## StAR-related lipid transfer protein 13 (STARD13), Homo sapiens

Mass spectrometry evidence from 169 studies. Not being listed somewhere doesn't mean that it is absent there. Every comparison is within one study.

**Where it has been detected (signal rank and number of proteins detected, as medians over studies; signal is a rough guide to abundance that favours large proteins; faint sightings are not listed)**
  K029A cells  rank 1200 of 6300 (1 study)
  hTERT RPE-1 cells  rank 1400 of 7100 (3 studies, 970 to 3000)
  kidney tubular epithelial cells  rank 1900 of 9200 (1 study)
  soleus muscle  rank 1600 of 5800 (1 study)
  fibroblasts (Homo sapiens with Murine respirovirus)  rank 1800 of 7300 (1 study)
  MD55A3 cells  rank 2000 of 7700 (1 study)
  MRC-5 cells (Homo sapiens with Simian adenovirus Y25 with Severe acute respiratory syndrome coronavirus 2)  rank 1900 of 5900 (1 study)
  Panc-1 cells  rank 2000 of 5900 (2 studies, 1700 to 2200)
  1BR3-hTERT cells  rank 2300 of 7400 (1 study)
  MRC-5 cells  rank 2100 of 5900 (1 study)
  bone marrow mesenchymal stem cells  rank 2300 of 7100 (1 study)
  OVCAR-8 cells  rank 2300 of 6600 (1 study)
  cultured breast cell line  rank 2400 of 6900 (1 study)
  ES-2 cells  rank 2100 of 4800 (1 study)
  HFFF-TERT fibroblasts (Homo sapiens with human cytomegalovirus)  rank 2400 of 5800 (1 study)
  osteoblasts  rank 2600 of 7100 (1 study)
  RPE1 cells  rank 2200 of 5100 (2 studies, 1500 to 3000)
  BJ-5ta cells  rank 2500 of 6400 (1 study)
  SK-MEL-147 cells  rank 2800 of 8000 (1 study)
  HLE-B3 cells  rank 2200 of 4600 (1 study)
  WM239A cells  rank 2800 of 7200 (1 study)
  SW1463 cells  rank 3100 of 8600 (1 study)
  LN-229 cells  rank 1800 of 2900 (1 study)
  mesenchymal stem cells  rank 2900 of 6900 (2 studies, 2600 to 3100)
  dermal microvascular endothelial cells  rank 2800 of 6500 (1 study)
  ARPE-19 cells  rank 3200 of 8300 (1 study)
  renal proximal tubular epithelial cells  rank 3200 of 7500 (1 study)
  renal proximal tubular epithelial cells (Homo sapiens with BK polyomavirus)  rank 3100 of 7500 (1 study)
  luminal progenitor cells  rank 2800 of 5800 (1 study)
  myotubes  rank 2600 of 4800 (1 study)
  giant cell tumor of bone cells  rank 3200 of 7000 (1 study)
  umbilical vein endothelial cells  rank 3000 of 6200 (2 studies, 1900 to 4000)
  HFFF2 cells  rank 3100 of 6700 (1 study)
  mesangial cells  rank 3200 of 6800 (1 study)
  keratinocytes  rank 2700 of 4600 (2 studies, 2200 to 3200)
  SCC13 cells  rank 2600 of 4400 (1 study)
  tumor pericytes  rank 3000 of 5600 (1 study)
  aortic smooth muscle cells  rank 2900 of 5300 (1 study)
  MelJuSo cells  rank 3300 of 6700 (1 study)
  NCI-H1568 cells  rank 3400 of 7200 (1 study)
  LX-2 cells  rank 3500 of 7300 (2 studies, 3100 to 3900)
  HUVEC  rank 3800 of 8500 (3 studies, 2900 to 5400)
  GAMG cells  rank 3400 of 7000 (2 studies, 2900 to 4000)
  cancer-associated fibroblasts  rank 3400 of 6700 (2 studies, 3300 to 3400)
  A1847 cells  rank 2700 of 4400 (1 study)
  meibomian gland carcinoma cells  rank 2500 of 3800 (1 study)
  high-grade glioma  rank 2800 of 4600 (1 study)
  liver sinusoidal endothelial cells  rank 3400 of 6800 (1 study)
  Ewing sarcoma cells  rank 3500 of 7300 (1 study)
  blood outgrowth endothelial cells  rank 3800 of 8300 (1 study)
  OECM-1 cells  rank 3400 of 6700 (1 study)
  RPTEC/TERT1 cells  rank 2600 of 4000 (1 study)
  HT-1080 cells  rank 3900 of 8500 (2 studies, 3100 to 4700)
  MDA-MB-468 cells  rank 3500 of 6700 (3 studies, 3100 to 4200)
  MDA-MB-231 cells  rank 3400 of 6400 (7 studies, 1900 to 5700)
  SaOS-2 cells  rank 3600 of 7000 (1 study)
  thoracic aorta  rank 3600 of 6800 (1 study)
  osteosarcoma cells  rank 3700 of 7100 (1 study)
  articular chondrocytes  rank 3700 of 7200 (1 study)
  LM2 cells  rank 3800 of 7400 (1 study)
  gingival fibroblasts (Homo sapiens with Human alphaherpesvirus 1)  rank 3200 of 5200 (1 study)
  hepatic stellate cells  rank 3500 of 6400 (1 study)
  SW1990 cells  rank 3700 of 7000 (1 study)
  SUM159PT cells  rank 3400 of 6000 (4 studies, 2500 to 3700)
  HaCaT cells  rank 4100 of 8400 (3 studies, 3900 to 4400)
  SNU-423 cells  rank 3600 of 6600 (1 study)
  1321N1 cells  rank 4600 of 11000 (1 study)
  Hs 578T cells  rank 3300 of 5500 (1 study)
  skin fibroblasts  rank 3700 of 6500 (2 studies, 2100 to 5200)
  glioblastoma cells  rank 4300 of 8700 (2 studies, 4200 to 4300)
  U2OS cells  rank 4000 of 7800 (6 studies, 3100 to 4700)
  BLM cells  rank 4000 of 7700 (1 study)
  pericytes  rank 3800 of 6500 (1 study)
  TIG-3 cells  rank 3800 of 6700 (1 study)
  MDA-MB-231-LM2 cells  rank 3500 of 5600 (1 study)
  dermal fibroblasts  rank 3800 of 6400 (3 studies, 2900 to 4400)
  pericytes (Homo sapiens with Human immunodeficiency virus 1 with Severe acute respiratory syndrome coronavirus 2)  rank 3900 of 6500 (1 study)
  aortic endothelial cells  rank 4500 of 8600 (1 study)
  BT-549 cells  rank 4200 of 7500 (1 study)
  cardiac endothelial cells  rank 4400 of 8400 (1 study)
  brain endothelial cells  rank 4400 of 8500 (1 study)
  BT-20 cells  rank 4300 of 8100 (1 study)
  pericytes (Homo sapiens with Severe acute respiratory syndrome coronavirus 2)  rank 3900 of 6500 (1 study)
  LPS141 cells  rank 4400 of 8200 (1 study)
  MCF10A cells  rank 4200 of 7400 (3 studies, 3400 to 6200)
  T47D cells  rank 3600 of 5600 (1 study)
  liver endothelial cells  rank 4500 of 8400 (1 study)
  synovial membrane  rank 4100 of 7000 (1 study)
  A375 cells  rank 3900 of 6200 (6 studies, 3300 to 4500)
  cholangiocytes  rank 4300 of 7500 (1 study)
  RCC4 cells  rank 4000 of 6300 (1 study)
  HaCaT cells (Homo sapiens with Human alphaherpesvirus 1)  rank 3800 of 5800 (1 study)
  placenta barrier model  rank 4200 of 7000 (1 study)
  BT-474 cells  rank 4500 of 7700 (2 studies, 3600 to 5300)
  MCF-7 cells  rank 4500 of 7900 (4 studies, 3000 to 5200)
  lung endothelial cells  rank 4700 of 8500 (1 study)
  brain microvascular endothelial cells  rank 4100 of 6300 (2 studies, 3200 to 4900)
  SCaBER cells  rank 3800 of 5400 (1 study)
  iPSC-derived astrocytes (Homo sapiens with JC polyomavirus)  rank 4500 of 7600 (1 study)
  kidney endothelial cells  rank 4800 of 8500 (1 study)
  foreskin fibroblasts  rank 5000 of 9000 (1 study)
  pancreatic tumor  rank 4600 of 7600 (1 study)
  urothelial cells  rank 4600 of 7500 (1 study)
  bone marrow mesenchymal stromal cells  rank 4100 of 5800 (1 study)
  HFFF-TERT fibroblasts (Homo sapiens with Human betaherpesvirus 5)  rank 4200 of 6200 (1 study)
  iPSC-derived astrocytes  rank 4400 of 6900 (3 studies, 2800 to 4700)
  endothelial colony forming cells  rank 4900 of 8300 (1 study)
  IMR-90 cells  rank 4700 of 7500 (1 study)
  SH-SY5Y cells  rank 5000 of 8400 (1 study)
  white matter  rank 4500 of 6900 (1 study)
  Hep3B2.1-7 cells  rank 4500 of 6600 (1 study)
  HepG2 cells  rank 5100 of 8700 (2 studies, 5000 to 5300)
  A-498 cells  rank 4800 of 7400 (1 study)
  urothelial cells (Homo sapiens with BK polyomavirus)  rank 4900 of 7500 (1 study)
  SNU-C5 cells  rank 5200 of 8000 (1 study)
  glioma stem cells  rank 5400 of 8500 (2 studies, 3900 to 6900)
  HEK293T cells  rank 5800 of 9800 (2 studies, 5100 to 6500)
  NCI-H2030 cells  rank 5300 of 7900 (1 study)
  SK-MEL-2 cells  rank 5400 of 8000 (1 study)
  SNU-C5 cells (Homo sapiens with Escherichia coli)  rank 5700 of 9100 (1 study)
  HMC3 cells  rank 5500 of 8200 (1 study)
  HCT116 cells  rank 5900 of 9000 (1 study)
  NCI-H1975 cells  rank 5500 of 7900 (1 study)
  A549 cells  rank 5800 of 8800 (2 studies, 5100 to 6600)
  lentoid bodies  rank 5800 of 8700 (1 study)
  LS180 cells  rank 6600 of 11000 (1 study)
  HEK293 cells  rank 6600 of 11000 (1 study)
  MIA PaCa-2 cells  rank 6000 of 8600 (1 study)
  SK-MEL-28 cells  rank 6800 of 11000 (1 study)
  iPSC-derived macrophages  rank 6400 of 9100 (1 study)

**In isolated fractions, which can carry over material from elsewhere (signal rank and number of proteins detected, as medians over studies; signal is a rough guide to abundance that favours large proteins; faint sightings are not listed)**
  fibroblasts, cytosol  rank 870 of 6100 (1 study)
  fibroblasts, cytosol (Homo sapiens with Murine respirovirus)  rank 920 of 5900 (1 study)
  RPE1 cells, chromatin  rank 1300 of 4600 (1 study)
  fibroblasts, organelles (Homo sapiens with Murine respirovirus)  rank 1800 of 6700 (1 study)

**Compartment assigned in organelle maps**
  nucleus (UniProt gives cytoplasm and membrane)  U2OS cells, CFBE41o- cells

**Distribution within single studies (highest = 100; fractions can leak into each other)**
  thyroid cancer cells 100, pleura cancer cell lines 71, kidney cancer cell lines 52, central nervous system cancer cell lines 52, down to haematopoietic and lymphoid cancer cell lines 15
  BT-549 cells 100, SK-BR-3 cells 77, HCC1569 cells 67, HCC1937 cells 66, down to MCF7 cells 33
  BT-20 cells 100, HCC1143 cells 73, T47D cells 67, HCC38 cells 62, down to CAL-51 cells 33
  BT-549 cells 100, MDA-MB-468 cells 85, MDA-MB-231 cells 78, HCC1937 cells 75, down to HCC1599 cells 44
  COG-LL-394h cells 100, COG-LL-355h cells 68, TMD5 cells 68, HAL-01 cells 60, down to MOLT-14 cells 4
  RPE1 cells 100, U2OS cells 62, HEK293T cells 14, HCT116 cells 9
  SK-MEL-147 cells 100, BLM cells 49, LPS141 cells 45, MCF7 cells 25, down to A431 cells 15
  PH5CM-LTb1 cells 100, HLE cells 89, PH5CH cells 84, HLF cells 82, down to HuH-1 cells 1
  ES-2 cells 100, SK-OV-3 cells 23

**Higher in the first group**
  dBET6-resistant vs parental — human A1847 ovarian cancer cells — 2× (n=4)
  thalidomide-degrader-resistant vs parental — human A1847 ovarian cancer cells — 1.8× (n=4)
  CR-1-31-B (10 nM, 36 h) vs DMSO — human A375 melanoma cells — 3× (n=4)
  CR-1-31-B (10 nM, 36 h) vs DMSO — BRAF-inhibitor-resistant human A375R melanoma cells selected with PLX4032 — 2.1× (n=4)
  BRAF-inhibitor-resistant A375R vs parental A375, both DMSO-treated — BRAF-inhibitor-resistant human A375R melanoma cells selected with PLX4032 vs human A375 melanoma cells — 1.5× (n=4)
  adrenocortical tumour vs normal adrenal tissue — adrenal gland tissue from children — 1.8× (n=32)
  embryoid body differentiation vs undifferentiated stem cells — embryoid bodies differentiated from human HS980 embryonic stem cells vs human HS980 embryonic stem cells — 1.5× (n=3)
  HSV-1 infection 72 h vs 0 h — human gingival fibroblasts cultured in vitro — 1.5× (n=3)
  gefitinib-resistant HCC827/GR vs parental HCC827 — human HCC827 lung adenocarcinoma cells — 2× (n=3)
  NCGC-6782 (1 µM, 24 h) vs DMSO — human HT-1080 cells — 2.8× (n=4)
  PSTK knockout vs wild type — human HT-1080 cells — 3.5× (n=5)
  PSTK knockout vs wild type, both treated with BSO — human HT-1080 cells — 9.4× (n=5)
  day 17 of differentiation vs day 0 — human induced pluripotent stem cells differentiated into keratinocytes in culture — 11× (n=5)
  day 3 of neuronal differentiation vs undifferentiated iPSCs — human KOLF2.1J iPSCs differentiated into neurons in culture — 2.8× (n=5)
  chronic BRAF-inhibitor resistant vs parental, both DMSO-treated — human K029A melanoma cells — 3.7× (n=3)
  TGF-β1 (10 days) vs untreated — human MCF10A cells — 1.3× (n=2)
  2% DMSO vs N2B27 medium without DMSO — human naive pluripotent stem cells differentiated in 2D culture toward trophectoderm — 1.6×
  TBXT-inhibiting DARPin D4 vs control DARPin E3_5, both with non-targeting sgRNA — human UM-Chor1 chordoma cells expressing Cas9 — 2.7× (n=3)
  TBXT-inhibiting DARPin D4 vs control DARPin E3_5, both with IGFBP3 knockout — human UM-Chor1 chordoma cells expressing Cas9 — 2.9× (n=3)

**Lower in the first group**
  22Rv1 prostate cancer cells vs benign RWPE-1 cells, both in MEM — human 22Rv1 prostate cancer cells vs human RWPE-1 benign prostate epithelial cells — 9.2× (n=3)
  FBL knockdown vs scrambled control, 96 h — cultured human cells — 1.4× (n=3)
  Torin2 (24 h) vs DMSO — human HMC3 microglial cells — 1.6× (n=3)
  day 8 vs day 0 of neuronal differentiation — H9 human embryonic stem cells differentiating into induced neurons by NGN2 induction — 1.8× (n=2)
  day 10 vs day 0 of neuronal differentiation — H9 human embryonic stem cells differentiating into induced neurons by NGN2 induction — 1.9× (n=2)
  day 12 vs day 0 of neuronal differentiation — H9 human embryonic stem cells differentiating into induced neurons by NGN2 induction — 1.9× (n=2)
  iPSC 201B7 vs parental dermal fibroblasts — human induced pluripotent stem cells 201B7 vs human dermal fibroblasts HDF1388 in culture — quantified only in Fibroblasts (n=3)
  day 5 vs day 3 of doxycycline-induced NGN3 differentiation — human NGN3-inducible iPSC-derived neurons (NGN3m line) differentiated in culture — quantified only in Day 3 (n=3)
  LNCaP prostate cancer cells vs benign RWPE-1 cells, both in MEM — human LNCaP prostate cancer cells vs human RWPE-1 benign prostate epithelial cells — 12× (n=3)
  long-term estrogen-deprived (LTED) vs parental, both serum-starved and unstimulated — human MCF7 breast cancer cells — 2.2× (n=3)
  long-term estrogen-deprived (LTED) cells in their own estrogen-free medium vs parental cells in normal medium — human MCF7 breast cancer cells — 1.7× (n=3)
  long-term estrogen deprivation vs parental regular medium — human MCF7 breast cancer cells — 3.4× (n=3)
  TR-57 (150 nM, 48 h) vs DMSO vehicle — human MDA-MB-231 triple-negative breast cancer cells — 1.5× (n=11)
  RMC-7977 (24 h) vs DMSO — human PANC-1 pancreatic cancer cells — 2× (n=3)
  RMC-7977 (168 h) vs DMSO — human PANC-1 pancreatic cancer cells — 1.8× (n=3)
  500 nM brequinar (7 days) vs DMSO — human PaTu-8902 pancreatic cancer cells — 1.5× (n=3)
  5 uM brequinar (24 h) vs DMSO — human PaTu-8988T pancreatic cancer cells — 1.5× (n=3)
  PC3 prostate cancer cells vs benign RWPE-1 cells, both in MEM — human PC3 prostate cancer cells vs human RWPE-1 benign prostate epithelial cells — 7.1× (n=3)
  day 8 vs day 0 of neuronal induction, 2D culture — human ReNcell neural stem cells differentiated into neurons — 1.3× (n=2)
  day 18 vs day 0 of neuronal induction, 2D culture — human ReNcell neural stem cells differentiated into neurons — 1.3× (n=2)
  day 3 vs day 0 of neuronal induction, 3D culture — human ReNcell neural stem cells differentiated into neurons — 1.4× (n=2)
  rosiglitazone vs DMSO (4 days) — in vitro differentiated human SGBS adipocytes — 1.7× (n=4)
  10 µM TBBPS vs DMSO (4 days) — in vitro differentiated human SGBS adipocytes — 1.6× (n=4)
  rosiglitazone vs DMSO (8 days) — in vitro differentiated human SGBS adipocytes — 2.2× (n=3)
  10 µM TBBPA vs DMSO (8 days) — in vitro differentiated human SGBS adipocytes — 1.5× (n=4); this study has 3 more such comparisons
  differentiation for 10 days vs undifferentiated, wild type — human SH-SY5Y neuroblastoma cells — 4.1× (n=3)
  laminar shear stress vs static — human umbilical vein endothelial cells (HUVEC) cultured under flow or static conditions — 1.8× (n=4)

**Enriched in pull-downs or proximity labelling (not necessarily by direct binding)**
  LNA phosphorothioate SSO pull-down vs beads alone — streptavidin bead pull-downs from lysates of differentiated human KM571 muscle cells — quantified only in LNA SSO (n=3)
  2'MOE phosphorothioate SSO pull-down vs beads alone — streptavidin bead pull-downs from lysates of differentiated human KM571 muscle cells — quantified only in 2'MOE SSO (n=3)
  tcDNA phosphorothioate SSO pull-down vs beads alone — streptavidin bead pull-downs from lysates of differentiated human KM571 muscle cells — quantified only in tcDNA SSO (n=3)
  tcDNA TSB-C1 pull-down vs beads alone — streptavidin bead pull-downs from lysates of differentiated human KM571 muscle cells — quantified only in tcDNA TSB-C1 (n=3)
  tcDNA TSB-T3 pull-down vs beads alone — streptavidin bead pull-downs from lysates of differentiated human KM571 muscle cells — quantified only in tcDNA TSB-T3 (n=3)
  GFP-WDFY2 pull-down vs GFP alone — GFP-Trap pull-downs from human hTERT-RPE1 cells stably expressing GFP-WDFY2 vs GFP-Trap pull-downs from human hTERT-RPE1 cells stably expressing GFP — quantified only in GFP-WDFY2 (n=3)
  GFP-PRICKLE1 pull-down vs GFP alone — anti-GFP pull-downs from human MDA-MB-231 breast cancer cells stably expressing GFP or GFP-PRICKLE1 — quantified only in GFP-PRICKLE1 (n=2)
  miniTurbo-mCherry-p62 proximity labelling vs mCherry-p62 without miniTurbo — streptavidin pull-downs of biotinylated proteins from human RPE1 cells stably expressing mCherry-p62 — 2.1× (n=4)

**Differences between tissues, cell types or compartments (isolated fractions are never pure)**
  blood outgrowth endothelial cells vs umbilical vein endothelial cells, both untreated — Homo sapiens — 2× higher (n=3)
  cancer-associated fibroblasts vs cancer cell lines — Homo sapiens — 4.7× higher (n=3)
  foreskin fibroblasts vs HS980 embryonic stem cells — Homo sapiens — 3.2× higher (n=3)
  hepatic stellate cells vs hepatocytes — Homo sapiens — quantified only in Stellate cells (n=3)
  HepG2 cells vs PH5CH hepatocytes — Homo sapiens — 8.1× lower (n=3)

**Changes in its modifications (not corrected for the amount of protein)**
  S133 phosphorylation (Q9Y3M8): advanced heart failure vs non-failing control — left ventricle myocardium of adult humans — 1.7× lower (n=8)
  S133 phosphorylation (Q9Y3M8): calcium ionophore-derived EVs (30 min) vs PBS — human HMEC-1 microvascular endothelial cells — 1.8× higher (n=3)
  S133 phosphorylation (Q9Y3M8): USP7 inhibitor (2 h) vs untreated — human retinal pigment epithelial cells — 1.7× lower (n=3)
  S133 phosphorylation (Q9Y3M8): USP7 inhibitor (4 h) vs untreated — human retinal pigment epithelial cells — 1.9× lower (n=2)
  S314 phosphorylation (Q9Y3M8): 10% serum (10 min) vs untreated — human cardiac myocytes (HCM) in culture — 4.2× lower (n=4)
  S314 phosphorylation (Q9Y3M8): long-term estrogen-deprived (LTED) vs parental, both serum-starved and unstimulated — human MCF7 breast cancer cells — 7.4× lower (n=3)
  S314 phosphorylation (Q9Y3M8): 10% serum (10 min) vs untreated — human ML-1 cells — 3.8× lower (n=4)
  S334 phosphorylation (Q9Y3M8): 10% serum (10 min) vs untreated — human HaCaT cells — 17× higher (n=4)
  S389 phosphorylation (Q9Y3M8): CRP-XL (10 µg/ml, 5 min) vs resting — washed blood platelets from healthy adult volunteers — 1.7× lower (n=5)
  S389 phosphorylation (Q9Y3M8): LB-100 (4 µM, 12 h) vs untreated — human SW-480 colorectal adenocarcinoma cells — 1.8× lower (n=4)
  S411 phosphorylation (Q9Y3M8): 10% serum (10 min) vs untreated — human cardiac myocytes (HCM) in culture — 1.7× lower (n=4)
  S411 phosphorylation (Q9Y3M8): 10% serum (10 min) vs untreated — human DLD-1 cells — 1.8× lower (n=4)
  S411 phosphorylation (Q9Y3M8): 10% serum (10 min) vs untreated — human MIA PaCa-2 cells — 3× lower (n=4)
  S411 phosphorylation (Q9Y3M8): 10% serum (10 min) vs untreated — human ML-1 cells — 2.7× lower (n=4)
  S430 phosphorylation (Q9Y3M8): DYRK1A(WT)-SFB overexpression vs parental — human RPE-1 retinal pigment epithelial cells — 1.4× lower (n=4)
  S572 phosphorylation (Q9Y3M8): advanced heart failure vs non-failing control — left ventricle myocardium of adult humans — 2.3× lower (n=8)
  S572 phosphorylation (Q9Y3M8): brigatinib (2.5 µM, 24 h) vs untreated — human OVCAR-8 ovarian cancer cells — 1.7× lower (n=3)
  S572 phosphorylation (Q9Y3M8): 2 µM rosiglitazone vs solvent control — differentiated human SGBS adipocytes at day 12 — 2.5× higher (n=4)
  S589 phosphorylation (Q9Y3M8): 10% serum (10 min) vs untreated — human cardiac myocytes (HCM) in culture — 1.6× higher (n=4)
  S589 phosphorylation (Q9Y3M8): 10% serum (10 min) vs untreated — human DLD-1 cells — 2.1× higher (n=4)
  S589 phosphorylation (Q9Y3M8): 10% serum (10 min) vs untreated — human HaCaT cells — 2.8× higher (n=4)
  S589 phosphorylation (Q9Y3M8): 10% serum (10 min) vs untreated — human HepG2 cells — 1.5× higher (n=4)
  S589 phosphorylation (Q9Y3M8): 10% serum (10 min) vs untreated — human ML-1 cells — 2× higher (n=4)
  T579 phosphorylation (Q9Y3M8): 10% serum (10 min) vs untreated — human cardiac myocytes (HCM) in culture — 22× lower (n=4)
  T579 phosphorylation (Q9Y3M8): 10% serum (10 min) vs untreated — human HepG2 cells — 4.6× lower (n=4)